## Homo sapiens Phospholipid-transporting ATPase VA (ATP10A)

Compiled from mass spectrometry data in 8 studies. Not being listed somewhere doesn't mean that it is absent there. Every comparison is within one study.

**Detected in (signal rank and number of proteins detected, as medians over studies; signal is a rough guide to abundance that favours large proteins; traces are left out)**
  mesenchymal stem cells; #4000 of 6800 (1 study)
  SK-MEL-28 cells; #5800 of 11000 (1 study)
  HEK293 cells; #6200 of 11000 (1 study)
  HCT116 cells; #6700 of 11000 (1 study)
  LS180 cells; #7600 of 11000 (1 study)

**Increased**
  ITM2B knockdown vs control, in migrasomes purified from human 786-O renal carcinoma cells: 1.7x (n=3)
  co-culture with MDA-MB-231 cells (24 h, Transwell) vs culture alone, in human MCF7 breast cancer cells: 1.4x (n=3)
  10 µM TBBPA vs DMSO (4 days), in in vitro differentiated human SGBS adipocytes: 1.8x (n=4)
  10 µM TCBPA vs DMSO (8 days), in in vitro differentiated human SGBS adipocytes: 2x (n=4)

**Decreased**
  serum starvation (0.01% FBS, 1 day) vs complete medium, in proliferative early-passage human IMR90 lung fibroblasts: 1.8x (n=3)
  hydrogen peroxide (2 h, lysed 24 h later) vs untreated, in proliferative early-passage human IMR90 lung fibroblasts: 2x (n=3)
  replicative senescence vs proliferative cells, in human IMR90 lung fibroblasts: 1.7x (n=4)
  triciribine (24 h) vs DMSO (24 h), in human KASUMI-10 acute lymphoblastic leukemia cells: 1.5x (n=4)

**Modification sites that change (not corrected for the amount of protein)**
  S466 phosphorylation (G3V261): DYRK1A(WT)-SFB overexpression vs parental, in human RPE-1 retinal pigment epithelial cells: 1.3x higher (n=4)
  S466 phosphorylation (G3V261): kinase-dead DYRK1A(K188R)-SFB vs wild-type DYRK1A-SFB overexpression, in human RPE-1 retinal pigment epithelial cells: 1.6x lower (n=4)